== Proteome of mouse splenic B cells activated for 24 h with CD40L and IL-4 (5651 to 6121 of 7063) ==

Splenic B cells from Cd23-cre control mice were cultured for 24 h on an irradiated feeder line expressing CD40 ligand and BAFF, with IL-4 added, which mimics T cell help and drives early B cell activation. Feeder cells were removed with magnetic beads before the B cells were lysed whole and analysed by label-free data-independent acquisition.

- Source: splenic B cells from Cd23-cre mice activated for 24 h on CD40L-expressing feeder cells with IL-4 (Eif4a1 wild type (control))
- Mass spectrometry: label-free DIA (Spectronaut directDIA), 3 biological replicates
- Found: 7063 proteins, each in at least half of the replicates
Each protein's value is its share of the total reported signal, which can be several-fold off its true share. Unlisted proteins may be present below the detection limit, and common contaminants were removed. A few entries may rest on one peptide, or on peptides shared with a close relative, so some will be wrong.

Fkbp11 [Q9D1M7]: 1.4 ppm; Cenatac [Q4VA36]: 1.4 ppm; Strada [Q3UUJ4]: 1.4 ppm; Mrps12 [O35680]: 1.4 ppm; Alkbh1 [P0CB42]: 1.4 ppm; Dnajc16 [Q80TN4]: 1.4 ppm; Nudt14 [Q9D142]: 1.4 ppm; Zfand5 [O88878]: 1.4 ppm; Phf20l1 [Q8CCJ9]: 1.4 ppm; Naa11 [Q3UX61]: 1.4 ppm; Cebpzos [Q8BTE5]: 1.4 ppm; Herc2 [Q4U2R1]: 1.4 ppm; Chka [O54804]: 1.4 ppm; Cdca3 [Q99M54]: 1.4 ppm; Ift27 [Q9D0P8]: 1.4 ppm; Hpcal1 [P62748]: 1.4 ppm; Tfb2m [Q3TL26]: 1.4 ppm; Med13 [Q5SWW4]: 1.4 ppm; Alkbh7 [Q9D6Z0]: 1.4 ppm; Q9D2X8 (Uncharacterized protein C8orf76 homolog): 1.4 ppm; Ca13 [Q9D6N1]: 1.4 ppm; Med28 [Q920D3]: 1.4 ppm; R3hcc1l [Q8BJM3]: 1.4 ppm; S100a4 [P07091]: 1.4 ppm; Prcp [Q7TMR0]: 1.4 ppm; Gnaq [P21279]: 1.4 ppm; Acss2 [Q9QXG4]: 1.4 ppm.
B3GNT2 [Q9Z222]: 1.4 ppm; Ube2d1 [P61080]: 1.4 ppm; Rere [Q80TZ9]: 1.4 ppm; Thy1 [P01831]: 1.4 ppm; Aggf1 [Q7TN31]: 1.4 ppm; Znf219 [Q6IQX8]: 1.4 ppm; Wdr62 [Q3U3T8]: 1.4 ppm; Ccny [Q8BGU5]: 1.4 ppm; Kdm4b [Q91VY5]: 1.4 ppm; Bloc1s6 [Q9R0C0]: 1.4 ppm; Rictor [Q6QI06]: 1.4 ppm; Aff3 [P51827]: 1.4 ppm; Bbc3 [Q99ML1]: 1.4 ppm; Crtc1 [Q68ED7]: 1.4 ppm; Wdr47 [Q8CGF6]: 1.4 ppm; Kat14 [Q8CID0]: 1.4 ppm; Phkb [Q7TSH2]: 1.4 ppm; Cryz [P47199]: 1.4 ppm; Tex264 [E9Q137]: 1.4 ppm; Rai1 [Q61818]: 1.4 ppm; Zfpl1 [Q9DB43]: 1.3 ppm; Hdac4 [Q6NZM9]: 1.3 ppm; Baiap2 [Q8BKX1]: 1.3 ppm; Serinc3 [Q9QZI9]: 1.3 ppm; Zbtb21 [E9Q3R9]: 1.3 ppm; Scaper [B2RXS3]: 1.3 ppm; Pomgnt1 [Q91X88]: 1.3 ppm.
Bicral [Q8CHH5]: 1.3 ppm; Fbxl6 [Q9QXW0]: 1.3 ppm; Mgmt [P26187]: 1.3 ppm; Mplkip [Q9D011]: 1.3 ppm; Zswim8 [Q3UHH1]: 1.3 ppm; Fanca [Q9JL70]: 1.3 ppm; Ttk [P35761]: 1.3 ppm; Fam118a [Q91YN1]: 1.3 ppm; Znf131 [Q8K3J5]: 1.3 ppm; Fmnl3 [Q6ZPF4]: 1.3 ppm; Pask [Q8CEE6]: 1.3 ppm; Mrpl52 [Q9D0Y8]: 1.3 ppm; Eif1b [Q9CXU9]: 1.3 ppm; Q8VCE4 (Uncharacterized protein C9orf40 homolog): 1.3 ppm; Ankrd33b [Q3U0L2]: 1.3 ppm; Tor1aip2 [Q8BYU6]: 1.3 ppm; Mpeg1 [A1L314]: 1.3 ppm; Nhej1 [Q3KNJ2]: 1.3 ppm; Eogt [Q8BYW9]: 1.3 ppm; mt-Nd3 [P03899]: 1.3 ppm; Ube2f [Q9CY34]: 1.3 ppm; Usf1 [Q61069]: 1.3 ppm; Pygo2 [Q80V76]: 1.3 ppm; Flcn [Q8QZS3]: 1.3 ppm; Ift140 [E9PY46]: 1.3 ppm; Setdb2 [Q8C267]: 1.3 ppm; Me1 [P06801]: 1.3 ppm.
Cbfa2t3 [O54972]: 1.3 ppm; Sema4b [Q62179]: 1.3 ppm; Jmjd7 [P0C872]: 1.3 ppm; Phlpp1 [Q8CHE4]: 1.3 ppm; Pnkd [Q69ZP3]: 1.3 ppm; Znf687 [Q9D2D7]: 1.3 ppm; Cenpq [Q9CPQ5]: 1.3 ppm; Slc30a6 [Q8BJM5]: 1.3 ppm; Ezh1 [P70351]: 1.3 ppm; Trmt44 [Q9D2Q2]: 1.3 ppm; Endod1 [Q8C522]: 1.3 ppm; Taf1d [Q9D4V4]: 1.3 ppm; Gpn2 [Q8VEJ1]: 1.3 ppm; Asb3 [Q9WV72]: 1.3 ppm; Itfg2 [Q91WI7]: 1.3 ppm; Smug1 [Q6P5C5]: 1.3 ppm; Ppp1r35 [Q9D8C8]: 1.3 ppm; Srp19 [Q9D7A6]: 1.3 ppm; Tmem177 [Q8BPE4]: 1.3 ppm; Mrm1 [Q99J25]: 1.3 ppm; Pard6b [Q9JK83]: 1.3 ppm; Trit1 [Q80UN9]: 1.3 ppm; Zfyve16 [Q80U44]: 1.3 ppm; Sord [Q64442]: 1.3 ppm; Haus2 [Q9CQS9]: 1.3 ppm; Crat [P47934]: 1.3 ppm; Nudt19 [P11930]: 1.3 ppm.
Plekhm2 [Q80TQ5]: 1.3 ppm; Tjp2 [Q9Z0U1]: 1.3 ppm; Camk2g [Q923T9]: 1.3 ppm; Mllt10 [O54826]: 1.3 ppm; Dolpp1 [Q9JMF7]: 1.3 ppm; Tlr1 [Q9EPQ1]: 1.3 ppm; Abhd16a [Q9Z1Q2]: 1.3 ppm; Cebpg [P53568]: 1.3 ppm; Rassf1 [Q99MK9]: 1.3 ppm; Xylt1 [Q811B1]: 1.3 ppm; Cd200 [O54901]: 1.3 ppm; Nccrp1 [G3X9C2]: 1.3 ppm; Fxn [O35943]: 1.3 ppm; Afg1l [Q3V384]: 1.2 ppm; Tmed1 [Q3V009]: 1.2 ppm; Cenpk [Q9ESN5]: 1.2 ppm; Tgfbr2 [Q62312]: 1.2 ppm; Mbtd1 [Q6P5G3]: 1.2 ppm; Lacc1 [Q8BZT9]: 1.2 ppm; Prkag2 [Q91WG5]: 1.2 ppm; Phospho2 [Q9D9M5]: 1.2 ppm; Sumf1 [Q8R0F3]: 1.2 ppm; Fam120c [Q8C3F2]: 1.2 ppm; Maco1 [Q7TQE6]: 1.2 ppm; Tmem39b [Q810L4]: 1.2 ppm; Ifit1 [Q64282]: 1.2 ppm; Setd6 [Q9CWY3]: 1.2 ppm.
Taf4b [G5E8Z2]: 1.2 ppm; Kctd5 [Q8VC57]: 1.2 ppm; Brf1 [Q8CFK2]: 1.2 ppm; Zcchc7 [B1AX39]: 1.2 ppm; Ralbp1 [Q62172]: 1.2 ppm; Ncoa4 [Q5U4H9]: 1.2 ppm; Slc9a6 [A1L3P4]: 1.2 ppm; Decr2 [Q9WV68]: 1.2 ppm; Anapc10 [Q8K2H6]: 1.2 ppm; Lipt1 [Q8VCM4]: 1.2 ppm; Spice1 [Q8C804]: 1.2 ppm; St6galnac4 [Q9R2B6]: 1.2 ppm; Slc25a53 [A2AF28]: 1.2 ppm; Zmym3 [Q9JLM4]: 1.2 ppm; Sft2d1 [Q5SSN7]: 1.2 ppm; Cuedc2 [Q9CXX9]: 1.2 ppm; Gpr132 [Q9Z282]: 1.2 ppm; Sugp2 [Q8CH09]: 1.2 ppm; Tnfaip8l2 [Q9D8Y7]: 1.2 ppm; Golim4 [Q8BXA1]: 1.2 ppm; Gemin7 [Q9CWY4]: 1.2 ppm; Pet117 [P0DJF2]: 1.2 ppm; Egr2 [P08152]: 1.2 ppm; Arfgap3 [Q9D8S3]: 1.2 ppm; Ap4s1 [Q9WVL1]: 1.2 ppm; Nsl1 [Q8K305]: 1.2 ppm; Tktl1 [Q99MX0]: 1.2 ppm.
Rbms1 [Q91W59]: 1.2 ppm; Sgo1 [Q9CXH7]: 1.2 ppm; Gde1 [Q9JL56]: 1.2 ppm; Timm8a1 [Q9WVA2]: 1.2 ppm; Tonsl [Q6NZL6]: 1.2 ppm; Rbm46 [P86049]: 1.2 ppm; Tec [P24604]: 1.2 ppm; Lxn [P70202]: 1.2 ppm; Cenps [Q9D084]: 1.2 ppm; Tmem222 [Q8BVA2]: 1.2 ppm; Cenpi [Q8K1K4]: 1.2 ppm; Bckdhb [Q6P3A8]: 1.2 ppm; Atrip [Q8BMG1]: 1.2 ppm; Rad51c [Q924H5]: 1.2 ppm; Aldh3b1 [Q80VQ0]: 1.2 ppm; Klhl42 [Q8BFQ9]: 1.2 ppm; Tmco4 [Q91WU4]: 1.2 ppm; Tvp23b [Q9D8T4]: 1.2 ppm; Ogfrl1 [Q8VE52]: 1.2 ppm; Stard3 [Q61542]: 1.2 ppm; Q3UE31 (Uncharacterized protein KIAA0930 homolog): 1.2 ppm; Mysm1 [Q69Z66]: 1.2 ppm; Chchd1 [Q9CQA6]: 1.2 ppm; Clk2 [O35491]: 1.2 ppm; Plxnb2 [B2RXS4]: 1.2 ppm; Rpap2 [Q8VC34]: 1.2 ppm; Tmem256 [Q5F285]: 1.2 ppm.
Uevld [Q3U1V6]: 1.2 ppm; Tmem104 [Q3TB48]: 1.2 ppm; Aph1a [Q8BVF7]: 1.1 ppm; Stard10 [Q9JMD3]: 1.1 ppm; Clcn7 [O70496]: 1.1 ppm; Nudt4 [Q8R2U6]: 1.1 ppm; Mpv17 [P19258]: 1.1 ppm; Fmo5 [P97872]: 1.1 ppm; Tfcp2 [Q9ERA0]: 1.1 ppm; Cmc1 [Q9CPZ8]: 1.1 ppm; Traf4 [Q61382]: 1.1 ppm; Rab11fip1 [Q9D620]: 1.1 ppm; Cib1 [Q9Z0F4]: 1.1 ppm; Adcy5/Adcy6 [P84309]: 1.1 ppm; Tfpt [Q3U1J1]: 1.1 ppm; Rcbtb2 [Q99LJ7]: 1.1 ppm; Nfatc3 [P97305]: 1.1 ppm; Arl6ip4 [Q9JM93]: 1.1 ppm; Flvcr1 [B2RXV4]: 1.1 ppm; Baz2b [A2AUY4]: 1.1 ppm; Nqo1 [Q64669]: 1.1 ppm; Cecr2 [E9Q2Z1]: 1.1 ppm; Cd99 [Q8VCN6]: 1.1 ppm; Mrpl42 [Q9CPV3]: 1.1 ppm; Ric1 [Q69ZJ7]: 1.1 ppm; Smdt1 [Q9DB10]: 1.1 ppm; Gid4 [Q9CPY6]: 1.1 ppm.
P01680 (Ig kappa chain V-IV region S107B): 1.1 ppm; Pdlim7 [Q3TJD7]: 1.1 ppm; Glyctk [Q8QZY2]: 1.1 ppm; Pex7 [P97865]: 1.1 ppm; Map3k3 [Q61084]: 1.1 ppm; Kif21b [Q9QXL1]: 1.1 ppm; Q3TTL0 (Uncharacterized protein C3orf38 homolog): 1.1 ppm; Gpsm3 [Q3U1Z5]: 1.1 ppm; Rap2b [P61226]: 1.1 ppm; Cnrip1 [Q5M8N0]: 1.1 ppm; Itprid2 [Q922B9]: 1.1 ppm; Tmc8 [Q7TN58]: 1.1 ppm; Pdcd7 [Q9WTY1]: 1.1 ppm; Tada2b [D3YW26]: 1.1 ppm; Tmlhe [Q91ZE0]: 1.1 ppm; Cdc37l1 [Q9CZP7]: 1.1 ppm; Sirt5 [Q8K2C6]: 1.1 ppm; Itgb3 [O54890]: 1.1 ppm; Q9CQ90 (Uncharacterized protein C9orf85 homolog): 1.1 ppm; Tmem147 [Q9CQG6]: 1.1 ppm; Tomm6 [Q9CQN3]: 1.1 ppm; Sertad2 [Q9JJG5]: 1.1 ppm; Dnlz [Q9D113]: 1.1 ppm; Rbsn [Q80Y56]: 1.1 ppm; Wdr53 [Q9DB94]: 1.1 ppm; Ifngr1 [P15261]: 1.1 ppm; Usp33 [Q8R5K2]: 1.1 ppm.
Gatc [Q8CBY0]: 1.1 ppm; Cdk8 [Q8R3L8]: 1.1 ppm; Acox1 [Q9R0H0]: 1.1 ppm; Stk38l [Q7TSE6]: 1.1 ppm; Poc1a [Q8JZX3]: 1.1 ppm; Bloc1s3 [Q5U5M8]: 1.1 ppm; P01636 (Ig kappa chain V-V region MOPC 149): 1.1 ppm; Aurka [P97477]: 1.1 ppm; Coq7 [P97478]: 1.1 ppm; Cradd [O88843]: 1.1 ppm; Inip [Q3TXT3]: 1.1 ppm; Slc35a2 [Q9R0M8]: 1.1 ppm; Mtrfr [Q80VP5]: 1.1 ppm; Esam [Q925F2]: 1.1 ppm; Pias2 [Q8C5D8]: 1.1 ppm; Ormdl2 [Q9CQZ0]: 1.1 ppm; Rnf14 [Q9JI90]: 1.1 ppm; Mrps18c [Q8R2L5]: 1.1 ppm; Mettl17 [Q3U2U7]: 1.1 ppm; Lef1 [P27782]: 1.1 ppm; Spc24 [Q9D083]: 1.1 ppm; Cdk5rap1 [Q8BTW8]: 1.1 ppm; Fgr [P14234]: 1 ppm; Lyz1 [P17897]: 1 ppm; Lmbrd2 [Q8C561]: 1 ppm; Scap [Q6GQT6]: 1 ppm; Slc50a1 [Q9CXK4]: 1 ppm.
Prc1 [Q99K43]: 1 ppm; Ift20 [Q61025]: 1 ppm; Xpa [Q64267]: 1 ppm; Znf431/Zfp120 [E9QAG8]: 1 ppm; Rad54l [P70270]: 1 ppm; Mfsd5 [Q921Y4]: 1 ppm; Clk1 [P22518]: 1 ppm; Fam91a1 [Q3UVG3]: 1 ppm; Tubgcp6 [G5E8P0]: 1 ppm; Btbd9 [Q8C726]: 1 ppm; G6pc3 [Q6NSQ9]: 1 ppm; Ypel5 [P62700]: 1 ppm; Gorasp1 [Q91X51]: 1 ppm; Pnpla8 [Q8K1N1]: 1 ppm; Crlf2 [Q8CII9]: 1 ppm; Tstd2 [Q3U269]: 1 ppm; Wdr45b [Q9CR39]: 1 ppm; Mtatp6 [P00848]: 1 ppm; Gps2 [Q921N8]: 1 ppm; Wdr24 [Q8CFJ9]: 1 ppm; Gabarap [Q9DCD6]: 1 ppm; Tep1 [P97499]: 1 ppm; Mdm1 [Q9D067]: 1 ppm; Itfg1 [Q99KW9]: 1 ppm; Pot1 [Q91WC1]: 1 ppm; Rabac1 [Q9Z0S9]: 1 ppm; Cyhr1 [Q9QXA1]: 1 ppm.
Maf1 [Q9D0U6]: 1 ppm; Lck [P06240]: 1 ppm; Bnip2 [O54940]: 1 ppm; P04945 (Ig kappa chain V-VI region NQ2-6.1): 1 ppm; Phactr4 [Q501J7]: 1 ppm; Lcp2 [Q60787]: 1 ppm; Cdc20 [Q9JJ66]: 1 ppm; Dhrs13 [Q5SS80]: 1 ppm; Rnf7 [Q9WTZ1]: 1 ppm; Zcrb1 [Q9CZ96]: 1 ppm; Nudt18 [Q3U2V3]: 1 ppm; Cnot6 [Q8K3P5]: 0.99 ppm; Clasrp [Q8CFC7]: 0.99 ppm; Dnajc30 [P59041]: 0.99 ppm; Akirin2 [B1AXD8]: 0.99 ppm; Cks1b [P61025]: 0.98 ppm; Plxnc1 [Q9QZC2]: 0.98 ppm; Rnaset2a/Rnaset2b [C0HKG5]: 0.98 ppm; Mcm9 [Q2KHI9]: 0.97 ppm; Brms1l [Q3U1T3]: 0.97 ppm; Tsen15 [Q8R3W5]: 0.97 ppm; Uqcc4 [Q6RUT7]: 0.97 ppm; Cpped1 [Q8BFS6]: 0.97 ppm; Abhd13 [Q80UX8]: 0.97 ppm; Mis12 [Q9CY25]: 0.97 ppm; Tk2 [Q9R088]: 0.96 ppm; Tgfbrap1 [Q3UR70]: 0.96 ppm.
Chmp5 [Q9D7S9]: 0.96 ppm; Slc39a10 [Q6P5F6]: 0.96 ppm; Tubgcp5 [Q8BKN5]: 0.96 ppm; Myadm [O35682]: 0.96 ppm; Lrrc14 [Q8VC16]: 0.96 ppm; Nr2c1 [Q505F1]: 0.96 ppm; Klf3 [Q60980]: 0.96 ppm; Rusf1 [Q91W34]: 0.96 ppm; Mgst3 [Q9CPU4]: 0.96 ppm; Gcsh [Q91WK5]: 0.96 ppm; Ccdc112 [A0AUP1]: 0.95 ppm; Ube3d [Q8BX13]: 0.95 ppm; Slc2a3 [P32037]: 0.95 ppm; Med26 [Q7TN02]: 0.95 ppm; Pacc1 [Q9D771]: 0.95 ppm; Q5EBG8 (Uncharacterized protein C1orf50 homolog): 0.94 ppm; Pced1b [Q8BGX1]: 0.94 ppm; Mad2l2 [Q9D752]: 0.94 ppm; Pcmtd1 [P59913]: 0.94 ppm; Nudt15 [Q8BG93]: 0.94 ppm; Ppm1m [Q8BU27]: 0.94 ppm; Cep68 [Q8C0D9]: 0.94 ppm; Kdm4c [Q8VCD7]: 0.94 ppm; Optn [Q8K3K8]: 0.94 ppm; Smpdl3b [P58242]: 0.93 ppm; Spn [P15702]: 0.93 ppm; Mfsd1 [Q9DC37]: 0.93 ppm.
Fbxo46 [Q8BG80]: 0.93 ppm; Ankib1 [Q6ZPS6]: 0.93 ppm; Malsu1 [Q9CWV0]: 0.93 ppm; P01654 (Ig kappa chain V-III region PC 2880/PC 1229): 0.93 ppm; Nme6 [O88425]: 0.93 ppm; Klhdc2 [Q4G5Y1]: 0.93 ppm; Tusc2 [Q9WVF8]: 0.93 ppm; Isca1 [Q9D924]: 0.93 ppm; Cdk19 [Q8BWD8]: 0.92 ppm; Slc6a6 [O35316]: 0.92 ppm; Rnf115 [Q9D0C1]: 0.92 ppm; Stx16 [Q8BVI5]: 0.92 ppm; Q8WUR0 (Protein C19orf12 homolog): 0.92 ppm; Cfap418 [Q3UJP5]: 0.91 ppm; Fam210b [Q9D8B6]: 0.91 ppm; Tmem50b [Q9D1X9]: 0.91 ppm; Lrif1 [Q8CDD9]: 0.9 ppm; Rnf138 [Q9CQE0]: 0.9 ppm; Traf7 [Q922B6]: 0.9 ppm; Pigb [Q9JJQ0]: 0.9 ppm; Ubn1 [Q4G0F8]: 0.9 ppm; Timm10b [Q9WV96]: 0.9 ppm; Cdc42se1 [Q8BHL7]: 0.9 ppm; Snapc4 [Q8BP86]: 0.9 ppm; Akt3 [Q9WUA6]: 0.9 ppm; Pcbp3 [P57722]: 0.9 ppm; Zbtb40 [Q6PCS8]: 0.9 ppm.
Panx1 [Q9JIP4]: 0.9 ppm; Msl3 [Q9WVG9]: 0.9 ppm; Tmem135 [Q9CYV5]: 0.89 ppm; Stx17 [Q9D0I4]: 0.89 ppm; Tnrc6a [Q3UHK8]: 0.89 ppm; Yif1a [Q91XB7]: 0.89 ppm; Ssh2 [Q5SW75]: 0.89 ppm; Rab39b/Rab39a [Q8BHC1]: 0.89 ppm; Cnnm3 [Q32NY4]: 0.89 ppm; Arl2bp [Q9D385]: 0.89 ppm; Cpeb4 [Q7TN98]: 0.89 ppm; Prkce [P16054]: 0.88 ppm; Ndufa1 [O35683]: 0.88 ppm; Trim12a [Q99PQ1]: 0.88 ppm; Rbbp9 [O88851]: 0.88 ppm; Gabpb1 [Q00420]: 0.88 ppm; Mknk1 [O08605]: 0.88 ppm; Nme4 [Q9WV84]: 0.88 ppm; Chd9 [Q8BYH8]: 0.88 ppm; Fzr1 [Q9R1K5]: 0.88 ppm; Acacb [E9Q4Z2]: 0.88 ppm; Pde7a [P70453]: 0.87 ppm; Itpkc [Q7TS72]: 0.87 ppm; Arhgap12 [Q8C0D4]: 0.87 ppm; Arl6 [O88848]: 0.87 ppm; Polr3k [Q9CQZ7]: 0.87 ppm; Map4k5 [Q8BPM2]: 0.87 ppm.
Coq8a [Q60936]: 0.87 ppm; Znf330 [Q922H9]: 0.87 ppm; Slc44a1 [Q6X893]: 0.86 ppm; Bfar [Q8R079]: 0.86 ppm; Slc16a3 [P57787]: 0.86 ppm; Samd4b [Q80XS6]: 0.86 ppm; Prorp [Q8JZY4]: 0.86 ppm; Card19 [Q9D1I2]: 0.86 ppm; Zc3h12a [Q5D1E7]: 0.86 ppm; Trappc14 [Q3UTZ3]: 0.86 ppm; Ten1 [Q9D7K2]: 0.86 ppm; Slc29a3 [Q99P65]: 0.86 ppm; Ifnar2 [O35664]: 0.85 ppm; Tbc1d22b [Q80VE5]: 0.85 ppm; Qsox2 [Q3TMX7]: 0.85 ppm; Golm2 [Q6P2L7]: 0.85 ppm; Tmem69 [Q3KQJ0]: 0.85 ppm; Nat9 [Q3UG98]: 0.85 ppm; Ift25 [Q9D6H2]: 0.85 ppm; Mettl21A [Q9CQL0]: 0.84 ppm; Rab2b [P59279]: 0.84 ppm; Zfyve1 [Q810J8]: 0.84 ppm; Trim31 [Q8R0K2]: 0.84 ppm; Kif1c [O35071]: 0.84 ppm; Lyrm7 [Q9DA03]: 0.83 ppm; Trim30a [P15533]: 0.83 ppm; Epsti1 [Q8VDI1]: 0.83 ppm.
Cln5 [Q3UMW8]: 0.83 ppm; Numb [Q9QZS3]: 0.83 ppm; Tmem245 [B1AZA5]: 0.83 ppm; Terf1 [P70371]: 0.83 ppm; Ccdc91 [Q9D8L5]: 0.83 ppm; Gan [Q8CA72]: 0.82 ppm; Nt5dc2 [A0A2I3BR81]: 0.82 ppm; Msantd4 [Q91YU3]: 0.82 ppm; Hint3 [Q9CPS6]: 0.82 ppm; Tram2 [Q924Z5]: 0.82 ppm; Ankrd49 [Q8VE42]: 0.82 ppm; Ydjc [Q14BV6]: 0.82 ppm; Med9 [Q8VCS6]: 0.82 ppm; Sik1 [Q60670]: 0.81 ppm; Naa38 [Q9D2U5]: 0.81 ppm; Mlxip [Q2VPU4]: 0.81 ppm; Fbxo28 [Q8BIG4]: 0.81 ppm; Tab2 [Q99K90]: 0.81 ppm; Rmi1 [Q9D4G9]: 0.81 ppm; Agtrap [Q9WVK0]: 0.81 ppm; Cenpp [Q9CZ92]: 0.81 ppm; H2bc18 [Q64525]: 0.8 ppm; Fbxw7 [Q8VBV4]: 0.8 ppm; Timm8b [P62077]: 0.8 ppm; Tpst1 [O70281]: 0.8 ppm; Taok2 [Q6ZQ29]: 0.8 ppm; Dennd6a [Q8BH65]: 0.8 ppm.
Foxj2 [Q9ES18]: 0.8 ppm; Ak4 [Q9WUR9]: 0.8 ppm; Sufu [Q9Z0P7]: 0.8 ppm; Pabir1 [Q9DB52]: 0.8 ppm; L3mbtl3 [Q8BLB7]: 0.79 ppm; Sccpdh [Q8R127]: 0.79 ppm; Cd1d1 [P11609]: 0.79 ppm; Clec16a [Q80U30]: 0.79 ppm; Ghdc [Q99J23]: 0.79 ppm; IGHE [P06336]: 0.79 ppm; COA4 [Q8BT51]: 0.79 ppm; Bard1 [O70445]: 0.79 ppm.